Title: Plasmodium falciparum PF3D7_0319000 (P-type ATPase, putative) [O77368]

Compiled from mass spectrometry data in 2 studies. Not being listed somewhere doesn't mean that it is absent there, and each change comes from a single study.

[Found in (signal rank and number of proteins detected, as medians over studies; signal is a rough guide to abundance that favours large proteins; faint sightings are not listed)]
* cultured cells — no. 1800 of 4200 (1 study)
* gametocytes — no. 2300 of 4300 (1 study)
* asexual blood stage (Plasmodium falciparum with Homo sapiens) — no. 3200 of 5900 (1 study)